== Proteome of fully grown mouse oocytes (1 to 263 of 4216) ==

Fully grown oocytes were collected from the ovaries of adult female mice primed with pregnant mare serum gonadotropin, and their zona pellucida was removed before lysis. Proteins were measured by label-free data-independent mass spectrometry. Fully grown oocytes are large, transcriptionally quiet cells that store maternal proteins needed for meiotic maturation and early embryo development.

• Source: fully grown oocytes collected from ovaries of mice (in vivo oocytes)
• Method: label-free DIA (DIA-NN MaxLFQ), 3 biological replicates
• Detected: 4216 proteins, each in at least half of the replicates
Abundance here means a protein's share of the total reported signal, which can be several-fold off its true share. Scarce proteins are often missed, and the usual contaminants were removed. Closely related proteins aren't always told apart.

1. Padi6 (Inactive protein-arginine deiminase type-6)	15%
2. Hsp90aa1 (Heat shock protein HSP 90-alpha)	4.2%
3. Nlrp5 (NACHT, LRR and PYD domains-containing protein 5)	3.1%
4. Ldhb (L-lactate dehydrogenase B chain)	3%
5. Khdc3 (KH domain-containing protein 3)	2.1%
6. Prdx1 (Peroxiredoxin-1)	1.8%
7. Tle6 (Transducin-like enhancer protein 6)	1.5%
8. Hspa8 (Heat shock cognate 71 kDa protein)	1.5%
9. Cfl1 (Cofilin-1)	1.2%
10. Ywhaz (14-3-3 protein zeta/delta)	1.2%
11. Fbxw19 (F-box and WD-40 domain protein 19)	1.1%
12. Actb (Actin, beta)	1%
13. Pkm (Pyruvate kinase PKM)	0.98%
14. Nlrp14 (NACHT, LRR and PYD domains-containing protein 14)	0.97%
15. Pla2g4c (Cytosolic phospholipase A2 gamma)	0.97%
16. Oas1e (2'-5' oligoadenylate synthetase 1E)	0.94%
17. Tuba4a (Tubulin alpha-4A chain)	0.93%
18. Hspa5 (Endoplasmic reticulum chaperone BiP)	0.86%
19. Tubb6 (Tubulin beta-6 chain)	0.84%
20. Nudt5 (ADP-sugar pyrophosphatase)	0.83%
21. Pdia3 (Protein disulfide-isomerase A3)	0.82%
22. Ooep (Oocyte-expressed protein homolog)	0.72%
23. Calr (Calreticulin)	0.63%
24. Rdx (Radixin)	0.59%
25. Aldh2 (Aldehyde dehydrogenase, mitochondrial)	0.58%
26. Bpgm (Bisphosphoglycerate mutase)	0.55%
27. Uhrf1 (E3 ubiquitin-protein ligase UHRF1)	0.52%
28. Tacc3 (Transforming acidic coiled-coil-containing protein 3)	0.49%
29. Hsp90b1 (Endoplasmin)	0.48%
30. Nlrp4f (NACHT, LRR and PYD domains-containing protein 4F)	0.48%
31. Cfl2 (Cofilin-2)	0.46%
32. Ckb (Creatine kinase B-type)	0.43%
33. Hspd1 (60 kDa heat shock protein, mitochondrial)	0.4%
34. Pebp1 (Phosphatidylethanolamine-binding protein 1)	0.39%
35. Skp1 (S-phase kinase-associated protein 1)	0.37%
36. Pecr (Peroxisomal trans-2-enoyl-CoA reductase)	0.36%
37. Atp5f1a (ATP synthase F(1) complex subunit alpha, mitochondrial)	0.35%
38. Mtmr14 (Phosphatidylinositol-3,5-bisphosphate 3-phosphatase MTMR14)	0.34%
39. Dnmt1 (DNA (cytosine-5)-methyltransferase 1)	0.32%
40. Ybx2 (Y box protein 2)	0.32%
41. Ywhae (14-3-3 protein epsilon)	0.31%
42. Tubb4b (Tubulin beta-4B chain)	0.3%
43. Ggct (Gamma-glutamylcyclotransferase)	0.3%
44. Eif4a1 (Eukaryotic initiation factor 4A-I)	0.3%
45. Gapdh (Glyceraldehyde-3-phosphate dehydrogenase)	0.29%
46. Aldh7a1 (Alpha-aminoadipic semialdehyde dehydrogenase)	0.29%
47. Spin1 (Spindlin-1)	0.29%
48. Cltc (Clathrin heavy chain 1)	0.28%
49. Pfn1 (Profilin-1)	0.27%
50. Mvp (Major vault protein)	0.27%
51. Actbl2 (Beta-actin-like protein 2)	0.27%
52. Fbxw24 (F-box and WD-40 domain protein 24)	0.26%
53. Vangl2 (Vang-like protein)	0.26%
54. St13 (Hsc70-interacting protein)	0.25%
55. Dstn (Destrin)	0.24%
56. Gdi2 (Rab GDP dissociation inhibitor beta)	0.24%
57. Npm2 (Nucleoplasmin-2)	0.24%
58. Acat1 (Acetyl-CoA acetyltransferase, mitochondrial)	0.24%
59. Hspe1 (10 kDa heat shock protein, mitochondrial)	0.22%
60. Aldoa (Fructose-bisphosphate aldolase A)	0.22%
61. Nlrp2 (NACHT)	0.21%
62. P4hb (Protein disulfide-isomerase)	0.21%
63. Nudc (Nuclear migration protein nudC)	0.21%
64. Rab14 (Ras-related protein Rab-14)	0.2%
65. Ldhc (L-lactate dehydrogenase C chain)	0.2%
66. Vcp (Transitional endoplasmic reticulum ATPase)	0.2%
67. Eno1 (Alpha-enolase)	0.19%
68. Fbxw16 (F-box and WD-40 domain protein 16)	0.19%
69. Tsc22d1 (TSC22 domain family protein 1)	0.19%
70. Ftdc2 (Ferritin)	0.19%
71. Ywhaq (14-3-3 protein theta)	0.19%
72. Pdia6 (Protein disulfide-isomerase A6)	0.18%
73. Cct4 (T-complex protein 1 subunit delta)	0.18%
74. Ran (GTP-binding nuclear protein Ran)	0.17%
75. Fbxw21 (F-box and WD-40 domain protein 21)	0.17%
76. Cct3 (T-complex protein 1 subunit gamma)	0.17%
77. Cct6a (T-complex protein 1 subunit zeta)	0.16%
78. Myl6 (Myosin light polypeptide 6)	0.16%
79. Miox (Inositol oxygenase)	0.16%
80. Cops4 (COP9 signalosome complex subunit 4)	0.16%
81. Tpd52 (Tumor protein D52)	0.15%
82. Nlrp9b (NACHT, LRR and PYD domains-containing protein 9B)	0.15%
83. Gdpd1 (Lysophospholipase D GDPD1)	0.15%
84. Ddx6 (Probable ATP-dependent RNA helicase DDX6)	0.15%
85. Gnas (Guanine nucleotide-binding protein G(s) subunit alpha isoforms short)	0.15%
86. Rufy1 (RUN and FYVE domain-containing protein 1)	0.15%
87. Paox (Peroxisomal N(1)-acetyl-spermine/spermidine oxidase)	0.15%
88. Cct7 (T-complex protein 1 subunit eta)	0.15%
89. Anxa6 (Annexin A6)	0.15%
90. Ywhab (14-3-3 protein beta/alpha)	0.14%
91. Tcp1 (T-complex protein 1 subunit alpha)	0.14%
92. Hspa4 (Heat shock 70 kDa protein 4)	0.14%
93. Dld (Dihydrolipoyl dehydrogenase, mitochondrial)	0.14%
94. Mdh2 (Malate dehydrogenase, mitochondrial)	0.14%
95. Atp5f1b (ATP synthase F(1) complex catalytic subunit beta, mitochondrial)	0.14%
96. Pcbp2 (Poly(rC)-binding protein 2)	0.14%
97. Phb1 (Prohibitin 1)	0.14%
98. Cct2 (T-complex protein 1 subunit beta)	0.13%
99. Glrx (Glutaredoxin-1)	0.13%
100. Akr1a1 (Aldo-keto reductase family 1 member A1)	0.13%
101. Ppib (Peptidyl-prolyl cis-trans isomerase B)	0.13%
102. Adss2 (Adenylosuccinate synthetase isozyme 2)	0.13%
103. Cand1 (Cullin-associated NEDD8-dissociated protein 1)	0.13%
104. Dnaja4 (DnaJ homolog subfamily A member 4)	0.12%
105. Hsp90ab1 (Heat shock protein HSP 90-beta)	0.12%
106. Pabpc1l (Polyadenylate-binding protein 1-like)	0.12%
107. Pdcd6ip (Programmed cell death 6-interacting protein)	0.12%
108. Hint1 (Adenosine 5'-monophosphoramidase HINT1)	0.12%
109. Ppia (Peptidyl-prolyl cis-trans isomerase A)	0.12%
110. Igf2bp2 (Insulin-like growth factor 2 mRNA-binding protein 2)	0.12%
111. Mtatp8 (ATP synthase F(0) complex subunit 8)	0.12%
112. Galm (Galactose mutarotase)	0.12%
113. Rplp2 (Large ribosomal subunit protein P2)	0.12%
114. Api5 (Apoptosis inhibitor 5)	0.12%
115. Pgk1 (Phosphoglycerate kinase 1)	0.12%
116. Tuba1c (Tubulin alpha-1C chain)	0.12%
117. Flnb (Filamin-B)	0.11%
118. Larp1 (La-related protein 1)	0.11%
119. Hsph1 (Heat shock protein 105 kDa)	0.11%
120. Gnpda2 (Glucosamine-6-phosphate deaminase 2)	0.11%
121. Lamp1 (Lysosome-associated membrane glycoprotein 1)	0.11%
122. Marchf5 (E3 ubiquitin-protein ligase MARCHF5)	0.11%
123. Arpc4 (Actin-related protein 2/3 complex subunit 4)	0.11%
124. Nap1l4 (Nucleosome assembly protein 1-like 4)	0.11%
125. Uba1 (Ubiquitin-like modifier-activating enzyme 1)	0.11%
126. Arf5 (ADP-ribosylation factor 5)	0.11%
127. Hspa9 (Stress-70 protein, mitochondrial)	0.11%
128. Cox6b1 (Cytochrome c oxidase subunit 6B1)	0.11%
129. Ptges3 (Prostaglandin E synthase 3)	0.1%
130. Gda (Guanine deaminase)	0.1%
131. Vdac3 (Non-selective voltage-gated ion channel VDAC3)	0.1%
132. Htra2 (Serine protease HTRA2, mitochondrial)	0.1%
133. Prdx2 (Peroxiredoxin-2)	0.1%
134. Elobl (Elongin B-like)	0.1%
135. Rps8 (Small ribosomal subunit protein eS8)	0.099%
136. Ipo5 (Importin-5)	0.098%
137. Tubb5 (Tubulin beta-5 chain)	0.097%, seen in 2 of 3
138. Ddx19a (ATP-dependent RNA helicase DDX19A)	0.096%
139. G6pdx (Glucose-6-phosphate 1-dehydrogenase X)	0.094%
140. Prdx3 (Thioredoxin-dependent peroxide reductase, mitochondrial)	0.094%
141. Rab1b (small monomeric GTPase)	0.093%
142. Rab3d (Ras-related protein Rab-3D)	0.091%
143. Dnaja2 (DnaJ homolog subfamily A member 2)	0.091%
144. Ddb1 (DNA damage-binding protein 1)	0.091%
145. Prdx5 (Peroxiredoxin-5, mitochondrial)	0.091%
146. Zp3 (Zona pellucida sperm-binding protein 3)	0.091%
147. Eloc (Elongin-C)	0.091%
148. Ak4 (Adenylate kinase 4, mitochondrial)	0.09%
149. Rpl14 (Large ribosomal subunit protein eL14)	0.09%
150. Acox3 (Peroxisomal acyl-coenzyme A oxidase 3)	0.09%
151. Fbxw22 (F-box and WD-40 domain protein 22)	0.089%
152. Eif4enif1 (Eukaryotic translation initiation factor 4E transporter)	0.088%
153. Slc25a31 (ADP/ATP translocase 4)	0.088%
154. Vat1 (Synaptic vesicle membrane protein VAT-1 homolog)	0.087%
155. Anxa7 (Annexin A7)	0.087%
156. Rab11a (Ras-related protein Rab-11A)	0.087%
157. Nexn (Nexilin)	0.086%
158. Lonp1 (Lon protease homolog, mitochondrial)	0.086%
159. Nsf (Vesicle-fusing ATPase)	0.085%
160. Eef2 (Elongation factor 2)	0.084%
161. Hnrnpa1 (Heterogeneous nuclear ribonucleoprotein A1)	0.083%
162. Anp32b (Acidic leucine-rich nuclear phosphoprotein 32 family member B)	0.082%
163. Cct8 (T-complex protein 1 subunit theta)	0.081%
164. Fbxw28 (F-box and WD-40 domain protein 28)	0.081%
165. Sumo3 (Small ubiquitin-related modifier 3)	0.081%
166. Apeh (Acylamino-acid-releasing enzyme)	0.08%
167. Pgs1 (CDP-diacylglycerol--glycerol-3-phosphate 3-phosphatidyltransferase, mitochondrial)	0.08%
168. Cs (Citrate synthase, mitochondrial)	0.08%
169. Sod1 (Superoxide dismutase [Cu-Zn])	0.079%
170. Creld2 (Protein disulfide isomerase Creld2)	0.079%
171. Actn4 (Actinin alpha 4)	0.079%
172. Tubb3 (Tubulin beta-3 chain)	0.079%
173. Vapa (Vesicle-associated membrane protein-associated protein A)	0.078%
174. Ecpas (Proteasome adapter and scaffold protein ECM29)	0.078%
175. Pc (Pyruvate carboxylase, mitochondrial)	0.078%
176. Rplp0 (Large ribosomal subunit protein uL10)	0.078%
177. Hyou1 (Hypoxia up-regulated protein 1)	0.077%
178. Ndufa4 (Cytochrome c oxidase subunit NDUFA4)	0.077%
179. Acot7 (Cytosolic acyl coenzyme A thioester hydrolase)	0.077%
180. Pfdn2 (Prefoldin subunit 2)	0.075%
181. Eef1a1 (Elongation factor 1-alpha 1)	0.075%
182. Phb2 (Prohibitin-2)	0.074%
183. Cryl1 (Lambda-crystallin homolog)	0.074%
184. Gnb4 (Guanine nucleotide-binding protein subunit beta-4)	0.073%
185. Immt (MICOS complex subunit Mic60)	0.073%
186. Copa (Coatomer subunit alpha)	0.073%
187. Tmed10 (Transmembrane emp24 domain-containing protein 10)	0.071%
188. Dnajc7 (DnaJ homolog subfamily C member 7)	0.071%
189. Hadha (Trifunctional enzyme subunit alpha, mitochondrial)	0.071%
190. Edc4 (Enhancer of mRNA-decapping protein 4)	0.07%
191. Tkt (Transketolase)	0.07%
192. Fkbp1a (Peptidyl-prolyl cis-trans isomerase FKBP1A)	0.069%
193. Thop1 (Thimet oligopeptidase)	0.068%
194. Pafah1b1 (Platelet-activating factor acetylhydrolase IB subunit beta)	0.068%
195. Vps35 (Vacuolar protein sorting-associated protein 35)	0.068%
196. Hsd17b4 (Peroxisomal multifunctional enzyme type 2)	0.068%
197. Gstt2 (Glutathione S-transferase theta-2)	0.068%
198. Arg2 (Arginase-2, mitochondrial)	0.068%
199. Rab21 (Ras-related protein Rab-21)	0.068%
200. Aifm1 (Apoptosis-inducing factor 1, mitochondrial)	0.067%
201. Mdh1 (Malate dehydrogenase, cytoplasmic)	0.067%
202. Rpl18 (Large ribosomal subunit protein eL18)	0.067%
203. Cops2 (COP9 signalosome complex subunit 2)	0.065%
204. Jpt2 (Jupiter microtubule associated homolog 2)	0.065%
205. Kpna2 (Importin subunit alpha-1)	0.065%
206. Pabpc4 (Polyadenylate-binding protein)	0.065%
207. Dcakd (Dephospho-CoA kinase domain-containing protein)	0.065%
208. Upp1 (Uridine phosphorylase 1)	0.064%
209. Calm1/Calm2/Calm3 (Calmodulin-1)	0.064%, seen in 2 of 3
210. Canx (Calnexin)	0.063%
211. H4c1 (Histone H4)	0.063%
212. Pcbp1 (Poly(rC)-binding protein 1)	0.062%
213. Fkbp4 (Peptidyl-prolyl cis-trans isomerase FKBP4)	0.062%
214. Aass (Alpha-aminoadipic semialdehyde synthase, mitochondrial)	0.061%
215. Ak2 (Adenylate kinase 2, mitochondrial)	0.061%
216. Cul1 (Cullin-1)	0.061%
217. Pdcd5 (Programmed cell death protein 5)	0.061%
218. Grhpr (Glyoxylate reductase/hydroxypyruvate reductase)	0.061%
219. Rpn1 (Dolichyl-diphosphooligosaccharide--protein glycosyltransferase subunit 1)	0.061%
220. Pls1 (Plastin-1)	0.061%
221. Rps7 (Small ribosomal subunit protein eS7)	0.06%
222. Ruvbl1 (RuvB-like 1)	0.06%
223. Hnrnpa2b1 (Heterogeneous nuclear ribonucleoproteins A2/B1)	0.06%
224. Idh3a (Isocitrate dehydrogenase [NAD] subunit alpha, mitochondrial)	0.06%
225. Aldoart1 (Fructose-bisphosphate aldolase)	0.059%
226. Ppp2r1a (Serine/threonine-protein phosphatase 2A 65 kDa regulatory subunit A alpha isoform)	0.059%
227. Slc25a4 (ADP/ATP translocase 1)	0.059%
228. Actr2 (Actin-related protein 2)	0.059%
229. Rpl23a (Large ribosomal subunit protein uL23)	0.058%
230. Nlrp4b (NACHT, LRR and PYD domains-containing protein 4B)	0.058%
231. Gmds (GDP-mannose 4,6 dehydratase)	0.058%
232. Ddx3x (ATP-dependent RNA helicase DDX3X)	0.057%
233. Ddost (Dolichyl-diphosphooligosaccharide--protein glycosyltransferase 48 kDa subunit)	0.057%
234. Tomm34 (Mitochondrial import receptor subunit TOM34)	0.056%
235. Pfdn5 (Prefoldin subunit 5)	0.056%
236. Eef1d (Elongation factor 1-delta)	0.056%
237. Kgd4 (Alpha-ketoglutarate dehydrogenase component 4)	0.056%
238. Rpl26 (Large ribosomal subunit protein uL24)	0.056%
239. Eif2s1 (Eukaryotic translation initiation factor 2 subunit 1)	0.055%
240. Fbxw15 (F-box/WD repeat-containing protein 15)	0.055%
241. Atox1 (Copper transport protein ATOX1)	0.055%
242. Eif4e1b (Eukaryotic translation initiation factor 4E type 1B)	0.055%
243. Arcn1 (Coatomer subunit delta)	0.055%
244. Mark2 (Serine/threonine-protein kinase MARK2)	0.055%
245. Otub1 (Ubiquitin thioesterase OTUB1)	0.055%
246. Vma21 (Vacuolar ATPase assembly integral membrane protein Vma21)	0.054%
247. Rpl7 (Large ribosomal subunit protein uL30)	0.054%
248. Pdia4 (Protein disulfide-isomerase A4)	0.054%
249. Rhpn2 (Rhophilin-2)	0.054%
250. Rack1 (Small ribosomal subunit protein RACK1)	0.053%
251. Ube2d3 (E2 ubiquitin-conjugating enzyme)	0.052%
252. Uba6 (Ubiquitin-like modifier-activating enzyme 6)	0.052%
253. Rpl7a (Large ribosomal subunit protein eL8)	0.052%
254. Myl12a (Myosin, light chain 12A, regulatory, non-sarcomeric)	0.052%
255. Qars1 (Glutamine--tRNA ligase)	0.051%
256. Rps6 (Small ribosomal subunit protein eS6)	0.051%
257. Cops6 (COP9 signalosome complex subunit 6)	0.051%
258. Usp5 (Ubiquitin carboxyl-terminal hydrolase 5)	0.051%
259. Naca (Nascent polypeptide-associated complex subunit alpha, muscle-specific form)	0.051%
260. Pdzk1 (Na(+)/H(+) exchange regulatory cofactor NHE-RF3)	0.051%
261. Dop1a (Protein DOP1A)	0.05%
262. Astl (Astacin-like metalloendopeptidase)	0.05%
263. Psmd9 (26S proteasome non-ATPase regulatory subunit 9)	0.05%

The most abundant proteins include the subcortical maternal complex and cytoplasmic lattice components PADI6, NLRP5, KHDC3, TLE6 and OOEP, with PADI6 far ahead of everything else, which is typical of mouse oocytes. UHRF1 and DNMT1 also rank high, in line with the large maternal stores of DNA methylation machinery held in the oocyte cytoplasm.